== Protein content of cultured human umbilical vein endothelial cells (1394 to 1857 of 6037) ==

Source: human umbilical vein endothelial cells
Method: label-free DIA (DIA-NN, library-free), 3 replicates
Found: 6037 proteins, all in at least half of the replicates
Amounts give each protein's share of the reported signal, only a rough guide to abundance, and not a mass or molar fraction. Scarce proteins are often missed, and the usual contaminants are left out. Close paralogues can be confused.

gene	protein	abundance (ppm)	found in
CPNE2	Copine-2	98	3/3
PTK2	Focal adhesion kinase 1	98	3/3
GSDMD	Gasdermin-D	98	3/3
OGFR	Opioid growth factor receptor	98	3/3
UBXN7	UBX domain-containing protein 7	98	3/3
CSTB	Cystatin-B	98	3/3
WASHC4	WASH complex subunit 4	98	3/3
HIGD1A	HIG1 domain family member 1A, mitochondrial	98	3/3
NSF	Vesicle-fusing ATPase	98	3/3
TIAL1	Nucleolysin TIAR	98	3/3
LARP1	La-related protein 1	98	3/3
GPX8	Probable glutathione peroxidase 8	97	3/3
GIMAP4	GTPase IMAP family member 4	97	3/3
IDH3A	Isocitrate dehydrogenase [NAD] subunit alpha, mitochondrial	97	3/3
AGA	N(4)-(beta-N-acetylglucosaminyl)-L-asparaginase	97	3/3
BCKDHA	2-oxoisovalerate dehydrogenase subunit alpha, mitochondrial	97	3/3
HEATR1	HEAT repeat-containing protein 1	97	3/3
ANP32E	Acidic leucine-rich nuclear phosphoprotein 32 family member E	97	3/3
ATP6V1H	V-type proton ATPase subunit H	97	3/3
ABCF1	ATP-binding cassette sub-family F member 1	96	3/3
DDB2	DNA damage-binding protein 2	96	3/3
MYG1	MYG1 exonuclease	96	3/3
BUB3	Mitotic checkpoint protein BUB3	96	3/3
PRPF31	U4/U6 small nuclear ribonucleoprotein Prp31	96	3/3
GPAA1	GPI-anchor transamidase component GPAA1	96	3/3
ACTL6A	Actin-like protein 6A	96	3/3
EIF4E2	Eukaryotic translation initiation factor 4E type 2	96	3/3
DYNC1LI2	Cytoplasmic dynein 1 light intermediate chain 2	96	3/3
SRSF10	Serine/arginine-rich splicing factor 10	96	3/3
MRPL24	Large ribosomal subunit protein uL24m	96	3/3
PSMD7	26S proteasome non-ATPase regulatory subunit 7	96	3/3
PDCD6	Programmed cell death protein 6	96	3/3
S1PR1	Sphingosine 1-phosphate receptor 1	96	3/3
CDIPT	CDP-diacylglycerol--inositol 3-phosphatidyltransferase	95	3/3
PHYHIP	Phytanoyl-CoA hydroxylase-interacting protein	95	3/3
PSMD13	26S proteasome non-ATPase regulatory subunit 13	95	3/3
LYAR	Cell growth-regulating nucleolar protein	95	3/3
RNPS1	RNA-binding protein with serine-rich domain 1	95	3/3
PARP14	Protein mono-ADP-ribosyltransferase PARP14	95	3/3
GALNT7	N-acetylgalactosaminyltransferase 7	95	3/3
CBX3	Chromobox protein homolog 3	95	3/3
PPM1F	Protein phosphatase 1F	95	3/3
GFPT1	Glutamine--fructose-6-phosphate aminotransferase [isomerizing] 1	95	3/3
YES1	Tyrosine-protein kinase Yes	95	3/3
RBM14	RNA-binding protein 14	95	3/3
PUM3	Pumilio homolog 3	95	3/3
ELOVL5	Very long chain fatty acid elongase 5	95	3/3
EBP	3-beta-hydroxysteroid-Delta(8),Delta(7)-isomerase	94	3/3
MRPS9	Small ribosomal subunit protein uS9m	94	3/3
PAPSS1	Bifunctional 3'-phosphoadenosine 5'-phosphosulfate synthase 1	94	3/3
NUP35	Nucleoporin NUP35	94	3/3
PSMB7	Proteasome subunit beta type-7	94	3/3
NUP54	Nucleoporin p54	94	3/3
PYCR1	Pyrroline-5-carboxylate reductase 1, mitochondrial	94	3/3
ERLIN2	Erlin-2	93	3/3
PSAP	Prosaposin	93	3/3
IARS2	Isoleucine--tRNA ligase, mitochondrial	93	3/3
RTCA	RNA 3'-terminal phosphate cyclase	93	3/3
VTA1	Vacuolar protein sorting-associated protein VTA1 homolog	93	3/3
NUP85	Nuclear pore complex protein Nup85	93	3/3
SNAP91/PICALM	Clathrin coat assembly protein AP180	93	3/3
TST	Thiosulfate sulfurtransferase	93	3/3
STAB1	Stabilin-1	93	3/3
GADD45GIP1	Large ribosomal subunit protein mL64	93	3/3
BZW2	eIF5-mimic protein 1	92	3/3
ACAD9	Complex I assembly factor ACAD9, mitochondrial	92	3/3
PSME3	Proteasome activator complex subunit 3	92	3/3
BCS1L	Mitochondrial chaperone BCS1	92	3/3
P4HA1	Prolyl 4-hydroxylase subunit alpha-1	92	3/3
COL4A1	Collagen alpha-1(IV) chain	92	3/3
CHORDC1	Cysteine and histidine-rich domain-containing protein 1	92	3/3
PNN	Pinin	92	3/3
GALNT1	Polypeptide N-acetylgalactosaminyltransferase 1	91	3/3
SLC25A12	Electrogenic aspartate/glutamate antiporter SLC25A12, mitochondrial	91	3/3
PPIC	Peptidyl-prolyl cis-trans isomerase C	91	3/3
ACO1	Cytoplasmic aconitate hydratase	91	3/3
IDH3G	Isocitrate dehydrogenase [NAD] subunit gamma, mitochondrial	91	3/3
MRPL19	Large ribosomal subunit protein bL19m	91	3/3
PKN1	Serine/threonine-protein kinase N1	91	3/3
SMU1	WD40 repeat-containing protein SMU1	91	3/3
SEC24B	Protein transport protein Sec24B	91	3/3
GMPPB	Mannose-1-phosphate guanylyltransferase catalytic subunit beta	91	3/3
CCDC124	Coiled-coil domain-containing protein 124	91	3/3
H2AZ1/H2AZ2	Histone H2A.Z	91	3/3
NDUFA10	NADH dehydrogenase [ubiquinone] 1 alpha subcomplex subunit 10, mitochondrial	91	3/3
NUTF2	Nuclear transport factor 2	91	3/3
DNAJC3	DnaJ homolog subfamily C member 3	91	3/3
GOLT1B	Vesicle transport protein GOT1B	91	3/3
RAB11FIP5	Rab11 family-interacting protein 5	90	3/3
TMED7	Transmembrane emp24 domain-containing protein 7	90	3/3
SPTLC2	Serine palmitoyltransferase 2	90	3/3
EPB41L2	Band 4.1-like protein 2	90	3/3
LSS	Lanosterol synthase	90	3/3
ATP5ME	ATP synthase F(0) complex subunit e, mitochondrial	90	3/3
TWF1	Twinfilin-1	90	3/3
SMS	Spermine synthase	90	3/3
DPP7	Dipeptidyl peptidase 2	90	3/3
NUP88	Nuclear pore complex protein Nup88	89	3/3
RHEB	GTP-binding protein Rheb	89	3/3
DNAJB1	DnaJ homolog subfamily B member 1	89	3/3
MRPS35	Small ribosomal subunit protein mS35	89	3/3
ARHGEF1	Rho guanine nucleotide exchange factor 1	89	3/3
EIF3F	Eukaryotic translation initiation factor 3 subunit F	89	3/3
RALB	Ras-related protein Ral-B	89	3/3
PGM2	Phosphopentomutase	89	3/3
PFN2	Profilin-2	89	3/3
ACIN1	Apoptotic chromatin condensation inducer in the nucleus	89	3/3
ABCC1	Multidrug resistance-associated protein 1	89	3/3
GSS	Glutathione synthetase	89	3/3
CD109	CD109 antigen	88	3/3
BIN3	Bridging integrator 3	88	3/3
NDUFS7	NADH dehydrogenase [ubiquinone] iron-sulfur protein 7, mitochondrial	88	3/3
BTF3L4	Transcription factor BTF3 homolog 4	88	3/3
UQCRFS1	Cytochrome b-c1 complex subunit Rieske, mitochondrial	88	3/3
PTDSS1	Phosphatidylserine synthase 1	88	3/3
KDSR	3-ketodihydrosphingosine reductase	88	3/3
GOT1	Aspartate aminotransferase, cytoplasmic	88	3/3
RAP1A	Ras-related protein Rap-1A	88	3/3
PTX3	Pentraxin-related protein PTX3	88	3/3
DPP3	Dipeptidyl peptidase 3	88	3/3
DCTN2	Dynactin subunit 2	88	3/3
MAGT1	Dolichyl-diphosphooligosaccharide--protein glycosyltransferase subunit MAGT1	88	3/3
ATP13A1	Endoplasmic reticulum transmembrane helix translocase	88	3/3
BOP1	Ribosome biogenesis protein BOP1	88	3/3
MESD	LRP chaperone MESD	87	3/3
PABPC4	Polyadenylate-binding protein 4	87	3/3
TJP2	Tight junction protein 2	87	3/3
FDPS	Farnesyl pyrophosphate synthase	87	3/3
RAE1	mRNA export factor RAE1	87	3/3
DYNLRB1	Dynein light chain roadblock-type 1	87	3/3
PIGS	GPI-anchor transamidase component PIGS	87	3/3
PSME1	Proteasome activator complex subunit 1	87	3/3
GPD2	Glycerol-3-phosphate dehydrogenase, mitochondrial	87	3/3
ROCK2	Rho-associated protein kinase 2	87	3/3
CHMP5	Charged multivesicular body protein 5	87	3/3
TMEM126A	Transmembrane protein 126A	87	3/3
FUBP3	Far upstream element-binding protein 3	87	3/3
NLN	Neurolysin, mitochondrial	87	3/3
L3HYPDH	Trans-3-hydroxy-L-proline dehydratase	87	3/3
NCKAP1	Nck-associated protein 1	87	3/3
TBL3	Transducin beta-like protein 3	87	3/3
SERPINB8	Serpin B8	86	3/3
HIBCH	3-hydroxyisobutyryl-CoA hydrolase, mitochondrial	86	3/3
PRKACB	cAMP-dependent protein kinase catalytic subunit beta	86	3/3
SARNP	SAP domain-containing ribonucleoprotein	86	3/3
PSMD4	26S proteasome non-ATPase regulatory subunit 4	86	3/3
FUCA1	Tissue alpha-L-fucosidase	86	3/3
DOCK9	Dedicator of cytokinesis protein 9	86	3/3
LMF2	Lipase maturation factor 2	86	3/3
IPO4	Importin-4	86	3/3
YWHAH	14-3-3 protein eta	86	3/3
CISD2	CDGSH iron-sulfur domain-containing protein 2	86	3/3
NCSTN	Nicastrin	86	3/3
PIGK	GPI-anchor transamidase	85	3/3
STAT3	Signal transducer and activator of transcription 3	85	3/3
NECAP2	Adaptin ear-binding coat-associated protein 2	85	3/3
PPP2R5C	Serine/threonine-protein phosphatase 2A 56 kDa regulatory subunit gamma isoform	85	3/3
LRRC8A	Volume-regulated anion channel subunit LRRC8A	85	3/3
COL18A1	Collagen alpha-1(XVIII) chain	85	3/3
ATP2B4	Plasma membrane calcium-transporting ATPase 4	85	3/3
GSR	Glutathione reductase, mitochondrial	85	3/3
UBA6	Ubiquitin-like modifier-activating enzyme 6	85	3/3
PNPLA6	Patatin-like phospholipase domain-containing protein 6	85	3/3
JAK1	Tyrosine-protein kinase JAK1	85	3/3
MGLL	Monoglyceride lipase	85	3/3
VKORC1L1	Vitamin K epoxide reductase complex subunit 1-like protein 1	85	3/3
RAI14	Ankycorbin	85	3/3
IDH3B	Isocitrate dehydrogenase [NAD] subunit beta, mitochondrial	85	3/3
NDUFA7	NADH dehydrogenase [ubiquinone] 1 alpha subcomplex subunit 7	84	3/3
ARAP1	Arf-GAP with Rho-GAP domain, ANK repeat and PH domain-containing protein 1	84	3/3
SPR	Sepiapterin reductase	84	3/3
UTRN	Utrophin	84	3/3
STMN1	Stathmin	84	3/3
SRP19	Signal recognition particle 19 kDa protein	84	3/3
PLAT	Tissue-type plasminogen activator	84	3/3
SRP54	Signal recognition particle subunit SRP54	84	3/3
H6PD	GDH/6PGL endoplasmic bifunctional protein	84	3/3
COPZ1	Coatomer subunit zeta-1	84	3/3
PDAP1	28 kDa heat- and acid-stable phosphoprotein	84	3/3
NDUFB7	NADH dehydrogenase [ubiquinone] 1 beta subcomplex subunit 7	84	3/3
BPNT1	3'(2'),5'-bisphosphate nucleotidase 1	83	3/3
UBAP2L	Ubiquitin-associated protein 2-like	83	3/3
PIPSL/PSMD4	Putative PIP5K1A and PSMD4-like protein	83	3/3
ATXN10	Ataxin-10	83	3/3
MRPS28	Small ribosomal subunit protein bS1m	83	3/3
TPM1	Tropomyosin alpha-1 chain	83	3/3
RNF213	E3 ubiquitin-protein ligase RNF213	83	3/3
PPT1	Palmitoyl-protein thioesterase 1	83	3/3
UBE2R2	Ubiquitin-conjugating enzyme E2 R2	83	3/3
CENPV	Centromere protein V	83	3/3
EXOC4	Exocyst complex component 4	83	3/3
RIC8A	Chaperone Ric-8A	82	3/3
SEC23B	Protein transport protein Sec23B	82	3/3
PELP1	Proline-, glutamic acid- and leucine-rich protein 1	82	3/3
EXOSC8	Exosome complex component RRP43	82	3/3
DOCK6	Dedicator of cytokinesis protein 6	82	3/3
DARS2	Aspartate--tRNA ligase, mitochondrial	82	3/3
SEC24A	Protein transport protein Sec24A	82	3/3
GTF2I	General transcription factor II-I	82	3/3
SIAE	Sialate O-acetylesterase	82	3/3
NUP155	Nuclear pore complex protein Nup155	82	3/3
ERG	Transcriptional regulator ERG	82	3/3
MAPRE2	Microtubule-associated protein RP/EB family member 2	82	3/3
FKBP7	Peptidyl-prolyl cis-trans isomerase FKBP7	82	3/3
MMS19	MMS19 nucleotide excision repair protein homolog	82	3/3
FLOT1	Flotillin-1	81	3/3
MRPS23	Small ribosomal subunit protein mS23	81	3/3
TCIRG1	V-type proton ATPase 116 kDa subunit a 3	81	3/3
EMC1	ER membrane protein complex subunit 1	81	3/3
TGFB1I1	Transforming growth factor beta-1-induced transcript 1 protein	81	3/3
UTP4	U3 small nucleolar RNA-associated protein 4 homolog	81	3/3
PNPT1	Polyribonucleotide nucleotidyltransferase 1, mitochondrial	81	3/3
NUP160	Nuclear pore complex protein Nup160	81	3/3
SURF1	Surfeit locus protein 1	81	3/3
LGALS9	Galectin-9	81	3/3
PCK2	Phosphoenolpyruvate carboxykinase [GTP], mitochondrial	81	3/3
PLA2G15	Lysosomal phospholipase A and acyltransferase	81	3/3
RRAGB/RRAGA	Ras-related GTP-binding protein B	81	3/3
COX20	Cytochrome c oxidase assembly protein COX20, mitochondrial	81	3/3
SRSF5	Serine/arginine-rich splicing factor 5	81	3/3
RMDN1	Regulator of microtubule dynamics protein 1	81	3/3
ZNF207	BUB3-interacting and GLEBS motif-containing protein ZNF207	81	3/3
EOGT	EGF domain-specific O-linked N-acetylglucosamine transferase	81	3/3
PRPF4	U4/U6 small nuclear ribonucleoprotein Prp4	81	3/3
GNL3	Guanine nucleotide-binding protein-like 3	81	3/3
ANGPT2	Angiopoietin-2	81	3/3
ATAD3A	ATPase family AAA domain-containing protein 3A	80	3/3
TPT1	Translationally-controlled tumor protein	80	3/3
PDE12	2',5'-phosphodiesterase 12	80	3/3
APLP2	Amyloid beta precursor like protein 2	80	3/3
PTPRE	Receptor-type tyrosine-protein phosphatase epsilon	80	3/3
ECHDC1	Ethylmalonyl-CoA decarboxylase	80	3/3
THOP1	Thimet oligopeptidase	80	3/3
DTD1	D-aminoacyl-tRNA deacylase 1	80	3/3
RPL7L1	Ribosomal protein uL30-like	80	3/3
KPNA3	Importin subunit alpha-4	80	3/3
LAMTOR3	Ragulator complex protein LAMTOR3	80	3/3
PSME2	Proteasome activator complex subunit 2	80	3/3
CD276	CD276 antigen	80	3/3
FBLL1/FBL	RNA 2'-O-methyltransferase FBLL1	80	3/3
UBXN1	UBX domain-containing protein 1	80	3/3
TEK	Angiopoietin-1 receptor	80	3/3
HIP1R	Huntingtin-interacting protein 1-related protein	80	3/3
NHP2	H/ACA ribonucleoprotein complex subunit 2	80	3/3
SMARCA5	SWI/SNF-related matrix-associated actin-dependent regulator of chromatin subfamily A member 5	80	3/3
NMT2	Glycylpeptide N-tetradecanoyltransferase 2	80	3/3
CPSF3	Cleavage and polyadenylation specificity factor subunit 3	80	3/3
ANKFY1	Rabankyrin-5	80	3/3
LSM12	Protein LSM12	79	3/3
OPA1	Dynamin-like GTPase OPA1, mitochondrial	79	3/3
PPME1	Protein phosphatase methylesterase 1	79	3/3
SORBS2	Sorbin and SH3 domain-containing protein 2	79	3/3
DDX19A/DDX19B	ATP-dependent RNA helicase DDX19A	79	3/3
HEBP2	Heme-binding protein 2	79	3/3
SYNJ2BP	Synaptojanin-2-binding protein	79	3/3
POGLUT1	Protein O-glucosyltransferase 1	79	3/3
GBP2	Guanylate-binding protein 2	79	3/3
CSNK2A2	Casein kinase II subunit alpha'	79	3/3
GNL1	Guanine nucleotide-binding protein-like 1	79	3/3
MFN1	Mitofusin-1	79	3/3
CPSF6	Cleavage and polyadenylation specificity factor subunit 6	79	3/3
GGT5	Glutathione hydrolase 5 proenzyme	79	3/3
POFUT1	GDP-fucose protein O-fucosyltransferase 1	78	3/3
BCAR1	Breast cancer anti-estrogen resistance protein 1	78	3/3
NAA16/NAA15	N-alpha-acetyltransferase 16, NatA auxiliary subunit	78	3/3
SRP72	Signal recognition particle subunit SRP72	78	3/3
MRPS27	Small ribosomal subunit protein mS27	78	3/3
ARL8B	ADP-ribosylation factor-like protein 8B	78	3/3
RNPEP	Aminopeptidase B	78	3/3
NOVA2	RNA-binding protein Nova-2	78	3/3
SAMD9	Sterile alpha motif domain-containing protein 9	78	3/3
MRPS7	Small ribosomal subunit protein uS7m	78	3/3
ZC3H4	Zinc finger CCCH domain-containing protein 4	78	3/3
MCM3	DNA replication licensing factor MCM3	78	3/3
SYMPK	Symplekin	78	3/3
DCTD	Deoxycytidylate deaminase	78	3/3
TRIP12	E3 ubiquitin-protein ligase TRIP12	78	3/3
YARS2	Tyrosine--tRNA ligase, mitochondrial	78	3/3
MRPL45	Large ribosomal subunit protein mL45	78	3/3
RBM25	RNA-binding protein 25	78	3/3
MYO5A	Unconventional myosin-Va	77	3/3
DDX42	ATP-dependent RNA helicase DDX42	77	3/3
MCM7	DNA replication licensing factor MCM7	77	3/3
CNRIP1	CB1 cannabinoid receptor-interacting protein 1	77	3/3
MAP7D1	MAP7 domain-containing protein 1	77	3/3
WASH6P	WAS protein family homolog 6	77	3/3
DES	Desmin	77	3/3
NUP50	Nuclear pore complex protein Nup50	77	3/3
CDK4	Cyclin-dependent kinase 4	77	3/3
KDELR2	ER lumen protein-retaining receptor 2	77	3/3
LGMN	Legumain	77	3/3
RFC5	Replication factor C subunit 5	77	3/3
NIPSNAP2	Protein NipSnap homolog 2	77	3/3
LOXL2	Lysyl oxidase homolog 2	77	3/3
MOB1B/MOB1A	MOB kinase activator 1B	76	3/3
EIF4E	Eukaryotic translation initiation factor 4E	76	3/3
LRRC47	Leucine-rich repeat-containing protein 47	76	3/3
NAA50	N-alpha-acetyltransferase 50	76	3/3
PITPNA	Phosphatidylinositol transfer protein alpha isoform	76	3/3
DERA	Deoxyribose-phosphate aldolase	76	3/3
MRPL52	Large ribosomal subunit protein mL52	76	3/3
HDAC1	Histone deacetylase 1	76	3/3
ACVRL1	Activin receptor type-1-like	76	3/3
CYB5R1	NADH-cytochrome b5 reductase 1	76	3/3
TOMM34	Mitochondrial import receptor subunit TOM34	76	3/3
PIR	Pirin	76	3/3
LDAH	Lipid droplet-associated hydrolase	76	3/3
LIMS3/LIMS4	LIM and senescent cell antigen-like-containing domain protein 3	76	3/3
B3GAT3	Galactosylgalactosylxylosylprotein 3-beta-glucuronosyltransferase 3	76	3/3
POLR2B	DNA-directed RNA polymerase II subunit RPB2	76	3/3
UBE2K	Ubiquitin-conjugating enzyme E2 K	76	3/3
TSN	Translin	76	3/3
HMGB3	High mobility group protein B3	75	3/3
DPY19L1	Protein C-mannosyl-transferase DPY19L1	75	3/3
ARSA	Arylsulfatase A	75	3/3
SACM1L	Phosphatidylinositol-3-phosphatase SAC1	75	3/3
BDH2	Dehydrogenase/reductase SDR family member 6	75	3/3
TSFM	Elongation factor Ts, mitochondrial	75	3/3
RPS27L	Ribosomal protein eS27-like	75	3/3
APOL2	Apolipoprotein L2	75	3/3
DCTN4	Dynactin subunit 4	75	3/3
MICOS13	MICOS complex subunit MIC13	75	3/3
EWSR1	RNA-binding protein EWS	75	3/3
KTN1	Kinectin	75	3/3
XPOT	Exportin-T	75	3/3
SLC33A1	Acetyl-coenzyme A transporter 1	75	3/3
EIF4A2	Eukaryotic initiation factor 4A-II	75	3/3
KPNA4	Importin subunit alpha-3	75	3/3
ISOC1	Isochorismatase domain-containing protein 1	75	3/3
EEF1E1	Eukaryotic translation elongation factor 1 epsilon-1	74	3/3
ADGRL4	Adhesion G protein-coupled receptor L4	74	3/3
ATRX	Transcriptional regulator ATRX	74	3/3
RABL6	Rab-like protein 6	74	3/3
SNCG	Gamma-synuclein	74	3/3
NAXE	NAD(P)H-hydrate epimerase	74	3/3
ENOPH1	Enolase-phosphatase E1	74	3/3
VPS35L	VPS35 endosomal protein-sorting factor-like	74	3/3
DDAH2	Putative hydrolase DDAH2	74	3/3
DNAJC8	DnaJ homolog subfamily C member 8	74	3/3
PDCD10	Programmed cell death protein 10	74	3/3
IPO9	Importin-9	74	3/3
NAT14	Probable N-acetyltransferase 14	73	3/3
PDCL3	Phosducin-like protein 3	73	3/3
RBM8A	RNA-binding protein 8A	73	3/3
ENDOG	Endonuclease G, mitochondrial	73	3/3
TMEM205	Transmembrane protein 205	73	3/3
FNDC3B	Fibronectin type III domain-containing protein 3B	73	3/3
LAS1L	Ribosomal biogenesis protein LAS1L	73	3/3
NIP7	60S ribosome subunit biogenesis protein NIP7 homolog	73	3/3
ALG2	Alpha-1,3/1,6-mannosyltransferase ALG2	73	3/3
TEX10	Testis-expressed protein 10	73	3/3
PITPNB	Phosphatidylinositol transfer protein beta isoform	73	3/3
LYRM7	Complex III assembly factor LYRM7	73	3/3
KRR1	KRR1 small subunit processome component homolog	73	3/3
PRPF6	Pre-mRNA-processing factor 6	73	3/3
MBNL1	Muscleblind-like protein 1	73	3/3
HDHD5	Haloacid dehalogenase-like hydrolase domain-containing 5	73	3/3
CASP7	Caspase-7	73	3/3
BMS1	Ribosome biogenesis protein BMS1 homolog	73	3/3
NAE1	NEDD8-activating enzyme E1 regulatory subunit	73	3/3
RANGAP1	Ran GTPase-activating protein 1	73	3/3
RAB38/RAB32	Ras-related protein Rab-38	73	3/3
LYN	Tyrosine-protein kinase Lyn	73	3/3
STK24	Serine/threonine-protein kinase 24	73	3/3
ADAM10	Disintegrin and metalloproteinase domain-containing protein 10	73	3/3
COPS5	COP9 signalosome complex subunit 5	73	3/3
EXOC2	Exocyst complex component 2	72	3/3
SRI	Sorcin	72	3/3
MIPEP	Mitochondrial intermediate peptidase	72	3/3
VPS26B	Vacuolar protein sorting-associated protein 26B	72	3/3
PTGR1	Prostaglandin reductase 1	72	3/3
VAC14	Protein VAC14 homolog	72	3/3
FAF2	FAS-associated factor 2	72	3/3
HSPA13	Heat shock 70 kDa protein 13	72	3/3
CTSL	Procathepsin L	72	3/3
CORO7	Coronin-7	72	3/3
RAB3B	Ras-related protein Rab-3B	72	3/3
BYSL	Bystin	72	3/3
RAB5B	Ras-related protein Rab-5B	72	3/3
MAN2A1	Alpha-mannosidase 2	72	3/3
DRG2	Developmentally-regulated GTP-binding protein 2	72	3/3
ARPC1A	Actin-related protein 2/3 complex subunit 1A	72	3/3
CRYL1	Lambda-crystallin homolog	72	3/3
TMCC3	Transmembrane and coiled-coil domain protein 3	72	3/3
IAH1	Isoamyl acetate-hydrolyzing esterase 1 homolog	72	3/3
HLA-B	HLA class I histocompatibility antigen, B alpha chain	72	3/3
MYH3/MYH9/MYH10/…	Myosin-3	72	3/3
LPCAT2	Lysophosphatidylcholine acyltransferase 2	72	3/3
THEM6	Protein THEM6	72	3/3
PGK2	Phosphoglycerate kinase 2	72	2/3
GAPVD1	GTPase-activating protein and VPS9 domain-containing protein 1	72	3/3
UNC45A	Protein unc-45 homolog A	71	3/3
ATAD1	Outer mitochondrial transmembrane helix translocase	71	3/3
SART3	Spliceosome associated factor 3, U4/U6 recycling protein	71	3/3
SH3BGRL2	SH3 domain-binding glutamic acid-rich-like protein 2	71	3/3
U2SURP	U2 snRNP-associated SURP motif-containing protein	71	3/3
UBFD1	Ubiquitin domain-containing protein UBFD1	71	3/3
MRPL44	Large ribosomal subunit protein mL44	71	3/3
SWAP70	Switch-associated protein 70	71	3/3
BABAM2	BRISC and BRCA1-A complex member 2	71	3/3
CD63	CD63 antigen	71	3/3
LSM8	U6 snRNA-associated Sm-like protein LSm8	71	3/3
ADPGK	ADP-dependent glucokinase	70	3/3
NQO1	NAD(P)H dehydrogenase [quinone] 1	70	3/3
MRPL9	Large ribosomal subunit protein bL9m	70	3/3
UPF1	Regulator of nonsense transcripts 1	70	3/3
NLE1	Notchless protein homolog 1	70	3/3
PMVK	Phosphomevalonate kinase	70	3/3
NDUFA6	NADH dehydrogenase [ubiquinone] 1 alpha subcomplex subunit 6	70	3/3
LACTB	Serine beta-lactamase-like protein LACTB, mitochondrial	70	3/3
KDELR1	ER lumen protein-retaining receptor 1	70	3/3
MARCKS	Myristoylated alanine-rich C-kinase substrate	70	3/3
GHITM	Growth hormone-inducible transmembrane protein	70	3/3
SCFD2	Sec1 family domain-containing protein 2	70	3/3
MAP1LC3A	Microtubule-associated protein 1 light chain 3 alpha	70	3/3
ATP1B1	Sodium/potassium-transporting ATPase subunit beta-1	70	3/3
MTREX	Exosome RNA helicase MTR4	70	3/3
MRPL17	Large ribosomal subunit protein bL17m	70	3/3
NUP205	Nuclear pore complex protein Nup205	70	3/3
TJP1	Tight junction protein 1	70	3/3
GPX4	Phospholipid hydroperoxide glutathione peroxidase GPX4	70	3/3
QTRT1	Queuine tRNA-ribosyltransferase catalytic subunit 1	69	3/3
OXSR1	Serine/threonine-protein kinase OSR1	69	3/3
SUCLA2	Succinate--CoA ligase [ADP-forming] subunit beta, mitochondrial	69	3/3
ARHGEF2	Rho guanine nucleotide exchange factor 2	69	3/3
BZW1	eIF5-mimic protein 2	69	3/3
NXF1	Nuclear RNA export factor 1	69	3/3
NUP37	Nucleoporin Nup37	69	3/3
NUBP2	Cytosolic Fe-S cluster assembly factor NUBP2	69	3/3
HSD17B11	Estradiol 17-beta-dehydrogenase 11	69	3/3
OS9	Protein OS-9	69	3/3
PRRC1	Protein PRRC1	69	3/3
SDCBP	Syntenin-1	69	3/3
DDX18	ATP-dependent RNA helicase DDX18	69	3/3
POR	NADPH--cytochrome P450 reductase	69	3/3
MYO9B	Unconventional myosin-IXb	69	3/3
PPP1R7	Protein phosphatase 1 regulatory subunit 7	69	3/3
KDELR3	ER lumen protein-retaining receptor 3	69	3/3
CCNY	Cyclin-Y	68	3/3
CHD4	Chromodomain-helicase-DNA-binding protein 4	68	3/3
NUP98	Nuclear pore complex protein Nup98-Nup96	68	3/3
TIPRL	TIP41-like protein	68	3/3
TP53BP1	TP53-binding protein 1	68	3/3
CALCRL	Calcitonin gene-related peptide type 1 receptor	68	3/3
MRPS34	Small ribosomal subunit protein mS34	68	3/3
FCGRT	IgG receptor FcRn large subunit p51	68	3/3
FAM162A	Protein FAM162A	68	3/3
DUSP3	Dual specificity protein phosphatase 3	68	3/3
MYEF2	Myelin expression factor 2	68	3/3
DIS3	Exosome complex exonuclease RRP44	68	3/3
ARRB1	Beta-arrestin-1	68	3/3
GIMAP1	GTPase IMAP family member 1	68	3/3
WDR77	Methylosome protein WDR77	68	3/3
DDRGK1	DDRGK domain-containing protein 1	68	3/3
POLDIP3	Polymerase delta-interacting protein 3	67	3/3
POLR1C	DNA-directed RNA polymerases I and III subunit RPAC1	67	3/3
CARHSP1	Calcium-regulated heat-stable protein 1	67	3/3
EDIL3	EGF-like repeat and discoidin I-like domain-containing protein 3	67	3/3
GALNT2	Polypeptide N-acetylgalactosaminyltransferase 2	67	3/3
ACP2	Lysosomal acid phosphatase	67	3/3
KRT18	Keratin, type I cytoskeletal 18	67	3/3
STXBP3	Syntaxin-binding protein 3	67	3/3
MRPL3	Large ribosomal subunit protein uL3m	67	3/3
LARP4	La-related protein 4	67	3/3